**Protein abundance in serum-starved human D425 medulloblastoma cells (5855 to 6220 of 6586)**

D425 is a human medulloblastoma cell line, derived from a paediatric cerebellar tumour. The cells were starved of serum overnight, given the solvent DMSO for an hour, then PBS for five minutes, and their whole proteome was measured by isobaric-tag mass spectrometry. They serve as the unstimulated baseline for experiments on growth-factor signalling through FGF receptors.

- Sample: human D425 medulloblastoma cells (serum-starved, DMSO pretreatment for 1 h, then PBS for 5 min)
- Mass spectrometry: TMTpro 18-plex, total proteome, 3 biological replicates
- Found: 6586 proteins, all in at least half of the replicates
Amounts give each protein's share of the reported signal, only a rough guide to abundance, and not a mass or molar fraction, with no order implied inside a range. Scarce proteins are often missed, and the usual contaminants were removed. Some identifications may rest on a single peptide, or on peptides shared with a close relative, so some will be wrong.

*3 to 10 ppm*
- AGO3 Protein argonaute-3
- ANAPC10 Anaphase-promoting complex subunit 10
- APAF1 Apoptotic protease-activating factor 1
- ATAD2B ATPase family AAA domain-containing protein 2B
- BARD1 BRCA1-associated RING domain protein 1
- BRWD3 Bromodomain and WD repeat-containing protein 3
- BUD23 18S rRNA (guanine-N(7))-methyltransferase
- CCDC71 Coiled-coil domain-containing protein 71
- CDON Cell adhesion molecule-related/down-regulated by oncogenes
- CENPN Centromere protein N
- CRB2 Protein crumbs homolog 2
- CUEDC1 CUE domain-containing protein 1
- DERPC Decreased expression in renal and prostate cancer protein
- ESCO1 N-acetyltransferase ESCO1
- ESCO2 N-acetyltransferase ESCO2
- EYA2 Protein phosphatase EYA2
- FAM161A Protein FAM161A
- FAM83D Protein FAM83D
- FBXO38 F-box only protein 38
- FBXW11 F-box/WD repeat-containing protein 11
- FERRY3 Ferry endosomal RAB5 effector complex subunit 3
- FHOD3 FH1/FH2 domain-containing protein 3
- FUCA1 Tissue alpha-L-fucosidase
- GIT2 ARF GTPase-activating protein GIT2
- GNPTG N-acetylglucosamine-1-phosphotransferase subunit gamma
- GPC2 Glypican-2
- GPC6 Glypican-6
- GPR180 Integral membrane protein GPR180
- GPS2 G protein pathway suppressor 2
- GUSB Beta-glucuronidase
- HTRA1 Serine protease HTRA1
- ING2 Inhibitor of growth protein 2
- KCTD18 BTB/POZ domain-containing protein KCTD18
- KSR1 Kinase suppressor of Ras 1
- LYSMD1 LysM and putative peptidoglycan-binding domain-containing protein 1
- MGAT1 Alpha-1,3-mannosyl-glycoprotein 2-beta-N-acetylglucosaminyltransferase
- MGRN1 E3 ubiquitin-protein ligase MGRN1
- MMAA Methylmalonic aciduria type A protein, mitochondrial
- MTRFR Mitochondrial translation release factor in rescue
- MVB12A Multivesicular body subunit 12A
- NEK3 Serine/threonine-protein kinase Nek3
- NEK6 Serine/threonine-protein kinase Nek6
- NINL Ninein-like protein
- NTM Neurotrimin
- NUDT22 Uridine diphosphate glucose pyrophosphatase NUDT22
- PABIR1 PPP2R1A-PPP2R2A-interacting phosphatase regulator 1
- PCBP3 Poly(rC)-binding protein 3
- PHLDB1 Pleckstrin homology-like domain family B member 1
- PHYHIPL Phytanoyl-CoA hydroxylase-interacting protein-like
- PIK3R1 Phosphatidylinositol 3-kinase regulatory subunit alpha
- PLD6 Mitochondrial cardiolipin hydrolase
- PPFIA2 Liprin-alpha-2
- RAB11FIP2 Rab11 family-interacting protein 2
- RAP2A Ras-related protein Rap-2a
- RAP2C Ras-related protein Rap-2c
- RDH10 Retinol dehydrogenase 10
- RETREG2 Reticulophagy regulator 2
- RNPC3 RNA-binding region-containing protein 3
- RP1L1 Retinitis pigmentosa 1-like 1 protein
- RS1 Retinoschisin
- S100A1 Protein S100-A1
- SAPCD2 Suppressor APC domain-containing protein 2
- SLC13A2 Solute carrier family 13 member 2
- SLC38A7 Sodium-coupled neutral amino acid transporter 7
- SNX11 Sorting nexin-11
- ST3GAL2 CMP-N-acetylneuraminate-beta-galactosamide-alpha-2,3-sialyltransferase 2
- STS Steryl-sulfatase
- TAF3 Transcription initiation factor TFIID subunit 3
- TBC1D17 TBC1 domain family member 17
- TCEAL1 Transcription elongation factor A protein-like 1
- TLE1 Transducin-like enhancer protein 1
- TMBIM6 Bax inhibitor 1
- TMEM132A Transmembrane protein 132A
- TMEM185B Transmembrane protein 185B
- TRAPPC6B Trafficking protein particle complex subunit 6B
- TRIM5 Tripartite motif-containing protein 5
- UBE2G1 Ubiquitin-conjugating enzyme E2 G1
- ZBED5 Zinc finger BED domain-containing protein 5
- ZBTB21 Zinc finger and BTB domain-containing protein 21
- ZFYVE1 Zinc finger FYVE domain-containing protein 1
- ZFYVE27 Protrudin
- ZNF225 Zinc finger protein 225

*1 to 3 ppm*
- ABCB8 Mitochondrial potassium channel ATP-binding subunit
- AEBP2 Zinc finger protein AEBP2
- AFMID Kynurenine formamidase
- AHCYL2 Adenosylhomocysteinase 3
- ALAD Delta-aminolevulinic acid dehydratase
- AMACR Alpha-methylacyl-CoA racemase
- AMER1 APC membrane recruitment protein 1
- AMMECR1 Nuclear protein AMMECR1
- ANKS1B Ankyrin repeat and sterile alpha motif domain-containing protein 1B
- ANTXR1 Anthrax toxin receptor 1
- APBA2 Amyloid-beta A4 precursor protein-binding family A member 2
- ARHGAP11A Rho GTPase-activating protein 11A
- ARHGAP19 Rho GTPase-activating protein 19
- ARHGAP24 Rho GTPase-activating protein 24
- ARHGAP27 Rho GTPase-activating protein 27
- ARID4A AT-rich interactive domain-containing protein 4A
- ATP6AP2 Renin receptor
- ATXN7 Ataxin-7
- AURKA Aurora kinase A
- BICRA BRD4-interacting chromatin-remodeling complex-associated protein
- BIN3 Bridging integrator 3
- BMPR2 Bone morphogenetic protein receptor type-2
- BRIP1 Fanconi anemia group J protein
- C15orf40 UPF0235 protein C15orf40
- C19orf25 UPF0449 protein C19orf25
- CAPNS1 Calpain small subunit 1
- CBX6 Chromobox protein homolog 6
- CCDC168 Leucine-rich repeat transmembrane protein CCDC168
- CCP110 Centriolar coiled-coil protein of 110 kDa
- CDAN1 Codanin-1
- CDC7 Cell division cycle 7-related protein kinase
- CDKL5 Cyclin-dependent kinase-like 5
- CDS2 Phosphatidate cytidylyltransferase 2
- CEP164 Centrosomal protein of 164 kDa
- CERS1 Ceramide synthase 1
- CFAP410 Cilia- and flagella-associated protein 410
- CHPF2 Chondroitin sulfate glucuronyltransferase
- CIAO3 Cytosolic iron-sulfur assembly component 3
- CLK1 Dual specificity protein kinase CLK1
- CLK3 Dual specificity protein kinase CLK3
- CNOT4 CCR4-NOT transcription complex subunit 4
- COMMD5 COMM domain-containing protein 5
- COMMD6 COMM domain-containing protein 6
- COMMD8 COMM domain-containing protein 8
- CRELD1 Protein disulfide isomerase CRELD1
- CRTC2 CREB-regulated transcription coactivator 2
- DCAF4 DDB1- and CUL4-associated factor 4
- DDR2 Discoidin domain-containing receptor 2
- DENND2B DENN domain-containing protein 2B
- DESI1 Desumoylating isopeptidase 1
- DGKE Diacylglycerol kinase epsilon
- DGLUCY D-glutamate cyclase, mitochondrial
- DIPK2A Divergent protein kinase domain 2A
- DLGAP5 Disks large-associated protein 5
- DMTF1 Cyclin-D-binding Myb-like transcription factor 1
- DNAJB9 DnaJ homolog subfamily B member 9
- DNAJC30 DnaJ homolog subfamily C member 30, mitochondrial
- DNTTIP1 Deoxynucleotidyltransferase terminal-interacting protein 1
- DPY19L1 Protein C-mannosyl-transferase DPY19L1
- DTNB Dystrobrevin beta
- DYNC2I1 Cytoplasmic dynein 2 intermediate chain 1
- EBAG9 Receptor-binding cancer antigen expressed on SiSo cells
- EIF2AK3 Eukaryotic translation initiation factor 2-alpha kinase 3
- ENO3 Beta-enolase
- FAM13A Protein FAM13A
- FAM234B Protein FAM234B
- FAM241A Uncharacterized protein FAM241A
- FBXO21 F-box only protein 21
- FGD1 FYVE, RhoGEF and PH domain-containing protein 1
- FGFR2 Fibroblast growth factor receptor 2
- FIZ1 Flt3-interacting zinc finger protein 1
- FLCN Folliculin
- FZD6 Frizzled-6
- GABPB2 GA-binding protein subunit beta-2
- GGPS1 Geranylgeranyl pyrophosphate synthase
- GGT7 Glutathione hydrolase 7
- GLB1L2 Beta-galactosidase-1-like protein 2
- GLIPR2 Golgi-associated plant pathogenesis-related protein 1
- GLS2 Glutaminase liver isoform, mitochondrial
- GLT8D1 Glycosyltransferase 8 domain-containing protein 1
- GLTP Glycolipid transfer protein
- GNB3 Guanine nucleotide-binding protein G(I)/G(S)/G(T) subunit beta-3
- GON4L GON-4-like protein
- GPAM Glycerol-3-phosphate acyltransferase 1, mitochondrial
- GPR12 G-protein coupled receptor 12
- GPRASP2 G-protein coupled receptor-associated sorting protein 2
- GPRIN1 G protein-regulated inducer of neurite outgrowth 1
- GPX8 Probable glutathione peroxidase 8
- GRK6 G protein-coupled receptor kinase 6
- GZF1 GDNF-inducible zinc finger protein 1
- H6PD GDH/6PGL endoplasmic bifunctional protein
- HACD2 Very-long-chain (3R)-3-hydroxyacyl-CoA dehydratase 2
- HELB DNA helicase B
- HJURP Holliday junction recognition protein
- HMBOX1 Homeobox-containing protein 1
- ICE2 Little elongation complex subunit 2
- IFT20 Intraflagellar transport protein 20 homolog
- IKZF5 Zinc finger protein Pegasus
- ING3 Inhibitor of growth protein 3
- ING5 Inhibitor of growth protein 5
- INTS15 Integrator complex subunit 15
- IP6K1 Inositol hexakisphosphate kinase 1
- ITFG1 T-cell immunomodulatory protein
- ITGA2 Integrin alpha-2
- ITPR3 Inositol 1,4,5-trisphosphate-gated calcium channel ITPR3
- IVNS1ABP Influenza virus NS1A-binding protein
- JADE3 Protein Jade-3
- JUNB Transcription factor JunB
- KAT14 Cysteine-rich protein 2-binding protein
- KAT2B Histone acetyltransferase KAT2B
- KAT6A Histone acetyltransferase KAT6A
- KDM1B Lysine-specific histone demethylase 2
- KIAA0930 Uncharacterized protein KIAA0930
- KIAA1549 UPF0606 protein KIAA1549
- KIF18B Kinesin-like protein KIF18B
- KIFAP3 Kinesin-associated protein 3
- KLHL11 Kelch-like protein 11
- KRAS GTPase KRas
- L3HYPDH Trans-3-hydroxy-L-proline dehydratase
- LCORL Ligand-dependent nuclear receptor corepressor-like protein
- LMBRD2 G-protein coupled receptor-associated protein LMBRD2
- LMTK2 Serine/threonine-protein kinase LMTK2
- LRFN1 Leucine-rich repeat and fibronectin type III domain-containing protein 1
- LRRC42 Leucine-rich repeat-containing protein 42
- MAFG Transcription factor MafG
- MAP7D2 MAP7 domain-containing protein 2
- MAPK8IP3 C-Jun-amino-terminal kinase-interacting protein 3
- MARF1 Meiosis regulator and mRNA stability factor 1
- MAST3 Microtubule-associated serine/threonine-protein kinase 3
- MCM10 Protein MCM10 homolog
- MCOLN3 Mucolipin-3
- MECOM Histone-lysine N-methyltransferase MECOM
- METTL18 Histidine protein methyltransferase 1 homolog
- MEX3C RNA-binding E3 ubiquitin-protein ligase MEX3C
- MEX3D RNA-binding protein MEX3D
- MFAP3L Microfibrillar-associated protein 3-like
- MINK1 Misshapen-like kinase 1
- MKLN1 Muskelin
- MON1B Vacuolar fusion protein MON1 homolog B
- MREG Melanoregulin
- MRTFA Myocardin-related transcription factor A
- MSANTD4 Myb/SANT-like DNA-binding domain-containing protein 4
- MTCL2 Microtubule cross-linking factor 2
- MTMR12 Myotubularin-related protein 12
- MTRF1L Peptide chain release factor 1-like, mitochondrial
- MVB12B Multivesicular body subunit 12B
- MYH6 Myosin-6
- NAA38 N-alpha-acetyltransferase 38, NatC auxiliary subunit
- NAB1 NGFI-A-binding protein 1
- NADSYN1 Glutamine-dependent NAD(+) synthetase
- NAPRT Nicotinate phosphoribosyltransferase
- NAXD ATP-dependent (S)-NAD(P)H-hydrate dehydratase
- NDUFAF5 Arginine-hydroxylase NDUFAF5, mitochondrial
- NIPA1 Magnesium transporter NIPA1
- NKAPD1 Uncharacterized protein NKAPD1
- NOG Noggin
- NUDT15 Nucleotide triphosphate diphosphatase NUDT15
- OGFRL1 Opioid growth factor receptor-like protein 1
- PAAT ATPase PAAT
- PATZ1 POZ-, AT hook-, and zinc finger-containing protein 1
- PCGF2 Polycomb group RING finger protein 2
- PDCD6 Programmed cell death protein 6
- PDE8A High affinity cAMP-specific and IBMX-insensitive 3',5'-cyclic phosphodiesterase 8A
- PDPK1 3-phosphoinositide-dependent protein kinase 1
- PDRG1 p53 and DNA damage-regulated protein 1
- PER1 Period circadian protein homolog 1
- PHC1 Polyhomeotic-like protein 1
- PHF12 PHD finger protein 12
- PHOSPHO1 Phosphoethanolamine/phosphocholine phosphatase
- PIAS3 E3 SUMO-protein ligase PIAS3
- PIP5K1C Phosphatidylinositol 4-phosphate 5-kinase type-1 gamma
- PNMA8A Paraneoplastic antigen-like protein 8A
- PNPLA2 Patatin-like phospholipase domain-containing protein 2
- POLK DNA polymerase kappa
- POM121 Nuclear envelope pore membrane protein POM 121
- POMGNT1 Protein O-linked-mannose beta-1,2-N-acetylglucosaminyltransferase 1
- POMT2 Protein O-mannosyl-transferase 2
- POSTN Periostin
- PPFIA3 Liprin-alpha-3
- PPIP5K1 Inositol hexakisphosphate and diphosphoinositol-pentakisphosphate kinase 1
- PRDM10 PR domain zinc finger protein 10
- PRELID3B PRELI domain containing protein 3B
- PTOV1 Prostate tumor-overexpressed gene 1 protein
- PTPN9 Tyrosine-protein phosphatase non-receptor type 9
- PTPRG Receptor-type tyrosine-protein phosphatase gamma
- PUSL1 tRNA pseudouridine synthase-like 1
- RANGRF Ran guanine nucleotide release factor
- RAPH1 Ras-associated and pleckstrin homology domains-containing protein 1
- RBM42 RNA-binding protein 42
- RCHY1 RING finger and CHY zinc finger domain-containing protein 1
- RFX7 DNA-binding protein RFX7
- RNF126 E3 ubiquitin-protein ligase RNF126
- RNF17 RING finger protein 17
- RNF170 E3 ubiquitin-protein ligase RNF170
- ROMO1 Reactive oxygen species modulator 1
- RREB1 Ras-responsive element-binding protein 1
- SAGE1 Sarcoma antigen 1
- SBNO2 Protein strawberry notch homolog 2
- SCAP Sterol regulatory element-binding protein cleavage-activating protein
- SCRN3 Secernin-3
- SDCBP Syntenin-1
- SEPTIN5 Septin-5
- SERPING1 Plasma protease C1 inhibitor
- SFMBT1 Scm-like with four MBT domains protein 1
- SFT2D2 Vesicle transport protein SFT2B
- SIX1 Homeobox protein SIX1
- SLC25A33 Solute carrier family 25 member 33
- SLC25A46 Mitochondrial outer membrane protein SLC25A46
- SLC30A6 Zinc transporter 6
- SLC43A2 Large neutral amino acids transporter small subunit 4
- SLC5A3 Sodium/myo-inositol cotransporter
- SLC7A6 Y+L amino acid transporter 2
- SMCR8 Guanine nucleotide exchange protein SMCR8
- SNAPC1 snRNA-activating protein complex subunit 1
- SNRNP35 U11/U12 small nuclear ribonucleoprotein 35 kDa protein
- SOX12 Transcription factor SOX-12
- SOX7 Transcription factor SOX-7
- ST6GALNAC3 Alpha-N-acetylgalactosaminide alpha-2,6-sialyltransferase 3
- STC1 Stanniocalcin-1
- STN1 CST complex subunit STN1
- STON1 Stonin-1
- STON2 Stonin-2
- SZT2 KICSTOR complex protein SZT2
- TADA1 Transcriptional adapter 1
- TBC1D20 TBC1 domain family member 20
- TBPL2 TATA box-binding protein-like 2
- TESK2 Dual specificity testis-specific protein kinase 2
- TET2 Methylcytosine dioxygenase TET2
- TIGD2 Tigger transposable element-derived protein 2
- TIMM10B Mitochondrial import inner membrane translocase subunit Tim10 B
- TJAP1 Tight junction-associated protein 1
- TMEM231 Transmembrane protein 231
- TMEM259 Membralin
- TMEM39A Transmembrane protein 39A
- TMTC2 Protein O-mannosyl-transferase TMTC2
- TNFAIP3 Tumor necrosis factor alpha-induced protein 3
- TNIK TRAF2 and NCK-interacting protein kinase
- TOR1A Torsin-1A
- TPGS1 Tubulin polyglutamylase complex subunit 1
- TPK1 Thiamine pyrophosphokinase 1
- TRAF3 TNF receptor-associated factor 3
- TRAF7 E3 ubiquitin-protein ligase TRAF7
- TRMT61A tRNA (adenine(58)-N(1))-methyltransferase catalytic subunit TRMT61A
- TRMU Mitochondrial tRNA-specific 2-thiouridylase 1
- TRPM7 Transient receptor potential cation channel subfamily M member 7
- TSC22D2 TSC22 domain family protein 2
- TSTD2 Thiosulfate sulfurtransferase/rhodanese-like domain-containing protein 2
- TTC14 Tetratricopeptide repeat protein 14
- TULP3 Tubby-related protein 3
- TUT1 Speckle targeted PIP5K1A-regulated poly(A) polymerase
- TWSG1 Twisted gastrulation protein homolog 1
- TYK2 Non-receptor tyrosine-protein kinase TYK2
- UBL3 Ubiquitin-like protein 3
- UBTD2 Ubiquitin domain-containing protein 2
- URGCP Up-regulator of cell proliferation
- VPS37A Vacuolar protein sorting-associated protein 37A
- VRK3 Serine/threonine-protein kinase VRK3
- WASH6P WAS protein family homolog 6
- WDR35 WD repeat-containing protein 35
- WDR45B WD repeat domain phosphoinositide-interacting protein 3
- WDR47 WD repeat-containing protein 47
- WWP1 NEDD4-like E3 ubiquitin-protein ligase WWP1
- YIPF6 Protein YIPF6
- ZBTB12 Zinc finger and BTB domain-containing protein 12
- ZBTB24 Zinc finger and BTB domain-containing protein 24
- ZBTB40 Zinc finger and BTB domain-containing protein 40
- ZC3H11B Zinc finger CCCH domain-containing protein 11B
- ZC3H12A Endoribonuclease ZC3H12A
- ZDHHC13 Palmitoyltransferase ZDHHC13
- ZER1 Protein zer-1 homolog
- ZFP1 Zinc finger protein 1 homolog
- ZFP36L2 mRNA decay activator protein ZFP36L2
- ZHX1 Zinc fingers and homeoboxes protein 1
- ZMIZ2 Zinc finger MIZ domain-containing protein 2
- ZNF185 Zinc finger protein 185
- ZNF217 Zinc finger protein 217
- ZNF219 Zinc finger protein 219
- ZNF358 Zinc finger protein 358
- ZNF362 Zinc finger protein 362
- ZNF576 Zinc finger protein 576
- ZNF580 Zinc finger protein 580
- ZNF654 Zinc finger protein 654
- ZNRF2 E3 ubiquitin-protein ligase ZNRF2
- ZSWIM8 Zinc finger SWIM domain-containing protein 8